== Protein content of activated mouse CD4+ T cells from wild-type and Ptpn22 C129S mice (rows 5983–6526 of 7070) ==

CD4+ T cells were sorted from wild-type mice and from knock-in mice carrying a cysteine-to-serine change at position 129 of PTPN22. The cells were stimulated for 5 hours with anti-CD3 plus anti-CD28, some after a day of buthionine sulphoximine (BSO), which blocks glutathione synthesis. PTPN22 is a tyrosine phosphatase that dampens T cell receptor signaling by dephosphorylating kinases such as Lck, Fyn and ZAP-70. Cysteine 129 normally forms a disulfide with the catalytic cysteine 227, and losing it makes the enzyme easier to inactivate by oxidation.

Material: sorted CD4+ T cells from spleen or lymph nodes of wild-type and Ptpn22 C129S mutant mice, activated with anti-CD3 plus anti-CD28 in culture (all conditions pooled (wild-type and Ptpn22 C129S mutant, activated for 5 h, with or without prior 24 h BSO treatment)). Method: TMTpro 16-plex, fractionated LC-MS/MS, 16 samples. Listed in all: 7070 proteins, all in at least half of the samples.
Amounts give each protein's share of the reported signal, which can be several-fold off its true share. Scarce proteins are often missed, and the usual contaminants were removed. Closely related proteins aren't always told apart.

5983. Pla2g2d  4.8 ppm
5984. Msmo1  4.8 ppm
5985. Cir1  4.8 ppm
5986. Rnf123  4.8 ppm
5987. Hikeshi  4.8 ppm
5988. Slc25a42  4.8 ppm
5989. Elp5  4.8 ppm
5990. Rcc1l  4.7 ppm
5991. Mvd  4.7 ppm
5992. Asb6  4.7 ppm
5993. Dpy19l3  4.7 ppm
5994. Ramp1  4.7 ppm
5995. Tm7sf3  4.7 ppm
5996. Arid5b  4.7 ppm
5997. Tyw3  4.7 ppm
5998. Mmp9  4.7 ppm
5999. Tbc1d20  4.7 ppm
6000. Pdcl  4.7 ppm
6001. St8sia1  4.7 ppm
6002. Cd40  4.7 ppm
6003. Trim5  4.7 ppm
6004. Alox5  4.7 ppm
6005. Ino80c  4.7 ppm
6006. Idua  4.7 ppm
6007. Cd209b  4.7 ppm
6008. Tubb1  4.7 ppm
6009. Irak1  4.7 ppm
6010. Kit  4.7 ppm
6011. Pklr  4.7 ppm
6012. Itpk1  4.7 ppm
6013. Mettl27  4.6 ppm
6014. Fcgrt  4.6 ppm
6015. Niban2  4.6 ppm
6016. Lrrc42  4.6 ppm
6017. Naa20  4.6 ppm
6018. Snx13  4.6 ppm
6019. Nhej1  4.6 ppm
6020. Brpf3  4.6 ppm
6021. Ing1  4.6 ppm
6022. Fbxo33  4.6 ppm
6023. Abhd14b  4.6 ppm
6024. Ctla4  4.6 ppm
6025. Lgals8  4.6 ppm
6026. Tbx21  4.6 ppm
6027. Chek2  4.6 ppm
6028. Spg21  4.6 ppm
6029. Bcl2l1  4.6 ppm
6030. Rabl3  4.6 ppm
6031. Znf609  4.6 ppm
6032. Ppp1r12c  4.5 ppm
6033. Dock7  4.5 ppm
6034. Q91V76 – Ester hydrolase C11orf54 homolog  4.5 ppm
6035. Glipr1  4.5 ppm
6036. Rab11fip1  4.5 ppm
6037. Chchd7  4.5 ppm
6038. Romo1  4.5 ppm
6039. Cd38  4.5 ppm
6040. Ubn2  4.5 ppm
6041. Tmem192  4.5 ppm
6042. Zcchc9  4.5 ppm
6043. Pbk  4.5 ppm
6044. Arhgap5  4.5 ppm
6045. Pik3ca  4.5 ppm
6046. Slc2a1  4.5 ppm
6047. Plk1  4.5 ppm
6048. Clec10a  4.5 ppm
6049. Trbv19  4.5 ppm
6050. Ormdl1  4.5 ppm
6051. Pik3ap1  4.5 ppm
6052. Col14a1  4.5 ppm
6053. Atp8b2  4.5 ppm
6054. Amacr  4.5 ppm
6055. Atp1a3  4.5 ppm
6056. N4bp2l2  4.5 ppm
6057. Hdac5  4.4 ppm
6058. Dnph1  4.4 ppm
6059. Pkp1  4.4 ppm
6060. Smug1  4.4 ppm
6061. Zbtb38  4.4 ppm
6062. Thtpa  4.4 ppm
6063. Mbip  4.4 ppm
6064. Atp6v1g1  4.4 ppm
6065. Tti1  4.4 ppm
6066. Cbx7  4.4 ppm
6067. Katna1  4.4 ppm
6068. Prr14l  4.4 ppm
6069. Tprg1l  4.4 ppm
6070. Fam98a  4.4 ppm
6071. Pgap3  4.3 ppm
6072. Topors  4.3 ppm
6073. Snx25  4.3 ppm
6074. Map3k7  4.3 ppm
6075. Klhl9  4.3 ppm
6076. Tinagl1  4.3 ppm
6077. Tnk2  4.3 ppm
6078. Lrrc20  4.3 ppm
6079. Polr3h  4.3 ppm
6080. H2-Q8  4.3 ppm
6081. Cdh13  4.3 ppm
6082. Nudt7  4.3 ppm
6083. Rufy3  4.3 ppm
6084. Qsox2  4.3 ppm
6085. Bloc1s5  4.3 ppm
6086. Sclt1  4.3 ppm
6087. Jmy  4.3 ppm
6088. Ugdh  4.3 ppm
6089. Fam118b  4.3 ppm
6090. Lamb1  4.2 ppm
6091. Kif22  4.2 ppm
6092. Bcl11a  4.2 ppm
6093. Mug1/Mug2  4.2 ppm
6094. Zhx1  4.2 ppm
6095. Haao  4.2 ppm
6096. Eif1ad  4.2 ppm
6097. Nmnat1  4.2 ppm
6098. Mysm1  4.2 ppm
6099. Cpped1  4.2 ppm
6100. Lat  4.2 ppm
6101. Tesc  4.2 ppm
6102. Elac1  4.2 ppm
6103. Prx  4.2 ppm
6104. Fgl2  4.1 ppm
6105. Katnb1  4.1 ppm
6106. Gatad1  4.1 ppm
6107. Phykpl  4.1 ppm
6108. Gnaq/Gna11  4.1 ppm
6109. Ncoa7  4.1 ppm
6110. Wdr83  4.1 ppm
6111. Klhl25  4.1 ppm
6112. Incenp  4.1 ppm
6113. Zfp866  4.1 ppm
6114. Mettl2  4.1 ppm
6115. Rmdn2  4.1 ppm
6116. Pdia5  4.1 ppm
6117. Nfat5  4.1 ppm
6118. Smyd4  4.1 ppm
6119. Wdhd1  4.1 ppm
6120. Polr2m  4.1 ppm
6121. Vmp1  4.1 ppm
6122. Tom1l2  4.1 ppm
6123. Taf9b  4.1 ppm
6124. Clec1b  4 ppm
6125. Mlx  4 ppm
6126. App  4 ppm
6127. Shq1  4 ppm
6128. Mkrn1  4 ppm
6129. Atf2  4 ppm
6130. Ankrd12  4 ppm
6131. Abcd4  4 ppm
6132. Hipk1  4 ppm
6133. Ttc3  4 ppm
6134. Wdfy1  4 ppm
6135. Ankzf1  4 ppm
6136. Foxk2  4 ppm
6137. Gp1ba  4 ppm
6138. Cdan1  4 ppm
6139. Spcs1  4 ppm
6140. Snx14  4 ppm
6141. Fpgs  4 ppm
6142. Plekhg2  4 ppm
6143. Dusp12  4 ppm
6144. Dxo  4 ppm
6145. Cip2a  4 ppm
6146. Camkk2  4 ppm
6147. Mon1a  3.9 ppm
6148. Q8R3C1 – Uncharacterized protein C2orf42 homolog  3.9 ppm
6149. Mrc2  3.9 ppm
6150. Elmo3  3.9 ppm
6151. Chp1  3.9 ppm
6152. Ubr3  3.9 ppm
6153. Tst  3.9 ppm
6154. Fcho2  3.9 ppm
6155. Aga  3.9 ppm
6156. Nf2  3.9 ppm
6157. Ccp110  3.9 ppm
6158. Cenpq  3.9 ppm
6159. Acot11  3.9 ppm
6160. Rlim  3.9 ppm
6161. Cd40lg  3.9 ppm
6162. Ttc13  3.9 ppm
6163. Irf7  3.9 ppm
6164. Parp16  3.9 ppm
6165. Hemgn  3.9 ppm
6166. Ubl4a  3.9 ppm
6167. Nt5dc3  3.9 ppm
6168. Kat2b  3.9 ppm
6169. Frmd4b  3.9 ppm
6170. Dennd1b  3.9 ppm
6171. Thap1  3.8 ppm
6172. Itfg2  3.8 ppm
6173. Mrps14  3.8 ppm
6174. Mtmr14  3.8 ppm
6175. Znf746  3.8 ppm
6176. Ccdc174  3.8 ppm
6177. Fam193a  3.8 ppm
6178. Slc9a1  3.8 ppm
6179. Tpk1  3.8 ppm
6180. Zbtb40  3.8 ppm
6181. Ccdc102a  3.8 ppm
6182. R3hcc1  3.8 ppm
6183. Ctnnd1  3.8 ppm
6184. Kifbp  3.8 ppm
6185. Fchsd1  3.8 ppm
6186. Hmgxb3  3.8 ppm
6187. Fgd6  3.7 ppm
6188. Rhob  3.7 ppm
6189. Gfi1  3.7 ppm
6190. Gata2/Gata1/Gata3  3.7 ppm
6191. Rwdd2b  3.7 ppm
6192. Phkg2  3.7 ppm
6193. Lmo4  3.7 ppm
6194. Zbtb48  3.7 ppm
6195. Zbtb43  3.7 ppm
6196. Bhmt  3.7 ppm
6197. Pisd  3.7 ppm
6198. Mrs2  3.7 ppm
6199. Smurf2/Smurf1  3.7 ppm
6200. Ift140  3.7 ppm
6201. Ctse  3.7 ppm
6202. Etfbkmt  3.7 ppm
6203. Nr2c2ap  3.7 ppm
6204. Cd226  3.7 ppm
6205. Zfp715  3.7 ppm
6206. Elane  3.7 ppm
6207. Tor2a  3.7 ppm
6208. Ptbp2  3.7 ppm
6209. Iqce  3.7 ppm
6210. Csf1r  3.6 ppm
6211. Obi1  3.6 ppm
6212. Yipf6  3.6 ppm
6213. Oasl1  3.6 ppm
6214. Cenpt  3.6 ppm
6215. Golga1  3.6 ppm
6216. Mindy3  3.6 ppm
6217. Ece2  3.6 ppm
6218. Rusc1  3.6 ppm
6219. Accs  3.6 ppm
6220. Btg2  3.6 ppm
6221. Arrdc1  3.6 ppm
6222. Dennd4a  3.6 ppm
6223. Dapk3  3.6 ppm
6224. Tbc1d7  3.6 ppm
6225. Mettl23  3.6 ppm
6226. Swi5  3.6 ppm
6227. Ctnnb1  3.6 ppm
6228. Rcor3  3.6 ppm
6229. Mapda  3.6 ppm
6230. Tacc2  3.6 ppm
6231. Mpnd  3.6 ppm
6232. Pvr  3.5 ppm
6233. Fbxo9  3.5 ppm
6234. Erich1  3.5 ppm
6235. Serpina3f  3.5 ppm
6236. Kifc1  3.5 ppm
6237. Serpine2  3.5 ppm
6238. Tet3  3.5 ppm
6239. Cyp39a1  3.5 ppm
6240. Slc39a4  3.5 ppm
6241. Crtc1  3.5 ppm
6242. Abi2  3.5 ppm
6243. Rab3a  3.5 ppm
6244. Tnfrsf9  3.5 ppm
6245. Chst12  3.5 ppm
6246. Mocs1  3.5 ppm
6247. Dcaf10  3.5 ppm
6248. Casq1  3.5 ppm
6249. Cel  3.5 ppm
6250. Myo9a  3.5 ppm
6251. Ddx60  3.4 ppm
6252. St3gal6  3.4 ppm
6253. Lmo7  3.4 ppm
6254. Ntmt1  3.4 ppm
6255. Arl6  3.4 ppm
6256. Ccdc61  3.4 ppm
6257. Uqcc2  3.4 ppm
6258. Slc9a7  3.4 ppm
6259. Gpd1  3.4 ppm
6260. Bola2  3.4 ppm
6261. Oma1  3.4 ppm
6262. Cldnd1  3.4 ppm
6263. Atf7  3.4 ppm
6264. Herpud1  3.4 ppm
6265. Sbno2  3.4 ppm
6266. Slc39a11  3.4 ppm
6267. Sh2d4a  3.4 ppm
6268. Sfmbt1  3.4 ppm
6269. Cep131  3.4 ppm
6270. Ccdc77  3.4 ppm
6271. Gopc  3.4 ppm
6272. Ppm1l  3.4 ppm
6273. Pknox1  3.3 ppm
6274. Dcaf6  3.3 ppm
6275. Zfp362  3.3 ppm
6276. St3gal1  3.3 ppm
6277. Prkx  3.3 ppm
6278. Dock4  3.3 ppm
6279. Mfsd1  3.3 ppm
6280. Ceacam1  3.3 ppm
6281. Cdh11  3.3 ppm
6282. Icoslg  3.3 ppm
6283. Tlr3  3.3 ppm
6284. Pacc1  3.3 ppm
6285. Actmap  3.3 ppm
6286. Agpat1  3.3 ppm
6287. Cox19  3.3 ppm
6288. Gaa  3.3 ppm
6289. Pdcd2l  3.3 ppm
6290. Hsd17b13  3.3 ppm
6291. Trbv31  3.3 ppm
6292. Bag2  3.3 ppm
6293. Zrsr2-ps1  3.3 ppm
6294. Pmm1  3.3 ppm
6295. Jmjd6  3.3 ppm
6296. Tnfsf11  3.3 ppm
6297. Znrf2  3.3 ppm
6298. Raf1  3.2 ppm
6299. Runx2  3.2 ppm
6300. Mical3  3.2 ppm
6301. Znf668  3.2 ppm
6302. Piezo1  3.2 ppm
6303. Deaf1  3.2 ppm
6304. Snrk  3.2 ppm
6305. Fnip1  3.2 ppm
6306. Ddx19b  3.2 ppm
6307. Tmco3  3.2 ppm
6308. Mrpl57  3.2 ppm
6309. Edem3  3.2 ppm
6310. Nr2c1  3.2 ppm
6311. Ralgapa2  3.2 ppm
6312. Med22  3.2 ppm
6313. Mcrip1  3.2 ppm
6314. Cyb5d2  3.2 ppm
6315. Nde1  3.2 ppm
6316. Tmco6  3.2 ppm
6317. Kif20a  3.2 ppm
6318. Itm2a  3.2 ppm
6319. Pdzd11  3.1 ppm
6320. Wwox  3.1 ppm
6321. Eaf1  3.1 ppm
6322. Pex1  3.1 ppm
6323. Vav2  3.1 ppm
6324. Ces1c  3.1 ppm
6325. Srgn  3.1 ppm
6326. Txk  3.1 ppm
6327. Ndel1  3.1 ppm
6328. Gpr89  3.1 ppm
6329. Zmat3  3.1 ppm
6330. Cop1  3.1 ppm
6331. Atg4a  3.1 ppm
6332. Ocrl  3.1 ppm
6333. Ptpn5  3.1 ppm
6334. Wwp1  3.1 ppm
6335. Nlrc5  3.1 ppm
6336. Alkbh1  3.1 ppm
6337. Pign  3.1 ppm
6338. Cables2  3.1 ppm
6339. Pls1  3.1 ppm
6340. Dennd5a  3.1 ppm
6341. Fry  3.1 ppm
6342. Usp40  3.1 ppm
6343. Col2a1  3.1 ppm
6344. Nat9  3.1 ppm
6345. Ghdc  3 ppm
6346. B3GNT2  3 ppm
6347. Neurl4  3 ppm
6348. Tmem131l  3 ppm
6349. Axl  3 ppm
6350. Maco1  3 ppm
6351. Tm6sf1  3 ppm
6352. Cavin1  3 ppm
6353. Tmem177  3 ppm
6354. Naa80  3 ppm
6355. Tax1bp3  3 ppm
6356. Ripk2  3 ppm
6357. Znf48  3 ppm
6358. Glmp  3 ppm
6359. Marchf5  3 ppm
6360. Tbc1d4  3 ppm
6361. Serinc1  3 ppm
6362. Eef1akmt2  3 ppm
6363. Gpbp1l1  3 ppm
6364. Slc29a3  3 ppm
6365. Cd207  3 ppm
6366. Poli  3 ppm
6367. Hps5  3 ppm
6368. Rab27b  3 ppm
6369. Cenpf  3 ppm
6370. Dstyk  3 ppm
6371. Mthfsd  3 ppm
6372. Tango2  3 ppm
6373. Slc27a3  3 ppm
6374. Akt1s1  3 ppm
6375. Zfat  3 ppm
6376. Cntn1  3 ppm
6377. Fpgt  3 ppm
6378. Fes  2.9 ppm
6379. Afdn  2.9 ppm
6380. Gid4  2.9 ppm
6381. Atxn1l  2.9 ppm
6382. Abcc5  2.9 ppm
6383. Tep1  2.9 ppm
6384. Nopchap1  2.9 ppm
6385. Foxn2  2.9 ppm
6386. Asb3  2.9 ppm
6387. Prmt6  2.9 ppm
6388. Fn3k  2.9 ppm
6389. Dynlrb1  2.9 ppm
6390. Tmem134  2.9 ppm
6391. Pole2  2.9 ppm
6392. Arl15  2.9 ppm
6393. Cyp4v2  2.9 ppm
6394. Il2rb  2.8 ppm
6395. Nudt15  2.8 ppm
6396. Tmem35a  2.8 ppm
6397. Twsg1  2.8 ppm
6398. Znf219  2.8 ppm
6399. Tor4a  2.8 ppm
6400. Esco2  2.8 ppm
6401. Dnmbp  2.8 ppm
6402. Septin8  2.8 ppm
6403. Timm8a1  2.8 ppm
6404. Mocs2  2.8 ppm
6405. Q9CR55 – UPF0547 protein C16orf87 homolog  2.8 ppm
6406. Gla  2.8 ppm
6407. B3gat3  2.8 ppm
6408. Trmt44  2.8 ppm
6409. TMEM229B  2.8 ppm
6410. Srebf2  2.8 ppm
6411. Cenpo  2.8 ppm
6412. Cdin1  2.8 ppm
6413. Sh3bp5l  2.8 ppm
6414. Ccdc88a  2.8 ppm
6415. Trio  2.8 ppm
6416. Flcn  2.8 ppm
6417. Cep68  2.8 ppm
6418. Pgs1  2.8 ppm
6419. Serping1  2.8 ppm
6420. Tdrkh  2.8 ppm
6421. Arid3b  2.8 ppm
6422. Itpkc  2.8 ppm
6423. Dtx2  2.7 ppm
6424. Fars2  2.7 ppm
6425. Tmem230  2.7 ppm
6426. Q9CRW3 – UPF0538 protein C2orf76 homolog  2.7 ppm
6427. Hint3  2.7 ppm
6428. Cyp27a1  2.7 ppm
6429. Pigb  2.7 ppm
6430. Stk11  2.7 ppm
6431. Cdc45  2.7 ppm
6432. Nabp1  2.7 ppm
6433. Abcb6  2.7 ppm
6434. Smim8  2.7 ppm
6435. Cyhr1  2.7 ppm
6436. Col12a1  2.7 ppm
6437. Wasl  2.7 ppm
6438. Nr1h2/Nr1h3  2.7 ppm
6439. Selplg  2.7 ppm
6440. Baz2b  2.7 ppm
6441. Rtel1  2.7 ppm
6442. Bsdc1  2.7 ppm
6443. Coch  2.7 ppm
6444. Dnajb5  2.7 ppm
6445. Sntb2  2.7 ppm
6446. Abcc10  2.7 ppm
6447. Timm10b  2.7 ppm
6448. St8sia4  2.7 ppm
6449. Slc30a1  2.7 ppm
6450. Recql5  2.7 ppm
6451. Rnf113a1  2.7 ppm
6452. Nckap1  2.7 ppm
6453. Zfyve16  2.7 ppm
6454. Rit1  2.7 ppm
6455. Ccser2  2.6 ppm
6456. Hmmr  2.6 ppm
6457. Trim11  2.6 ppm
6458. Ppfibp1  2.6 ppm
6459. Josd2  2.6 ppm
6460. RO60  2.6 ppm
6461. S1pr1  2.6 ppm
6462. Gfod1  2.6 ppm
6463. Ccnq  2.6 ppm
6464. Uqcc1  2.6 ppm
6465. Ecm1  2.6 ppm
6466. Dcpp3  2.6 ppm
6467. Ikzf5  2.6 ppm
6468. Specc1  2.6 ppm
6469. Inppl1  2.6 ppm
6470. Tcrg-C1  2.6 ppm
6471. Zfp444  2.6 ppm
6472. Sil1  2.6 ppm
6473. Minpp1  2.6 ppm
6474. Bag3  2.5 ppm
6475. Fchsd2  2.5 ppm
6476. Znf579  2.5 ppm
6477. Rfx3  2.5 ppm
6478. Znf414  2.5 ppm
6479. Akr1b7  2.5 ppm
6480. Tgfbr1  2.5 ppm
6481. Rnf216  2.5 ppm
6482. Stard3  2.5 ppm
6483. Eral1  2.5 ppm
6484. Pou2f2  2.5 ppm
6485. E4f1  2.5 ppm
6486. Scai  2.5 ppm
6487. Ankrd39  2.5 ppm
6488. Eri3  2.5 ppm
6489. Sgk3  2.5 ppm
6490. Serpinb9b  2.5 ppm
6491. Padi4  2.5 ppm
6492. Mllt10  2.5 ppm
6493. Jmjd7  2.5 ppm
6494. Pstk  2.5 ppm
6495. Lrrc14  2.5 ppm
6496. Dohh  2.5 ppm
6497. Klhl3  2.5 ppm
6498. Rnf145  2.5 ppm
6499. Gpbp1  2.4 ppm
6500. Fbxl4  2.4 ppm
6501. Grpel2  2.4 ppm
6502. Setd6  2.4 ppm
6503. Pik3cb  2.4 ppm
6504. Mapk8ip3  2.4 ppm
6505. L3mbtl2  2.4 ppm
6506. Stk40  2.4 ppm
6507. Zc3h12a  2.4 ppm
6508. Mib2  2.4 ppm
6509. Zzz3  2.4 ppm
6510. Cuta  2.4 ppm
6511. B4galt7  2.4 ppm
6512. Masp1  2.4 ppm
6513. Tk1  2.4 ppm
6514. Slc25a40  2.4 ppm
6515. Adap1  2.4 ppm
6516. Aar2  2.4 ppm
6517. Pex19  2.4 ppm
6518. Asnsd1  2.4 ppm
6519. Tmem263  2.4 ppm
6520. Tnfsf8  2.4 ppm
6521. Ptar1  2.4 ppm
6522. Csnk1g1  2.4 ppm
6523. Cers5  2.3 ppm
6524. Dapk2  2.3 ppm
6525. Fmnl3  2.3 ppm
6526. Ecd  2.3 ppm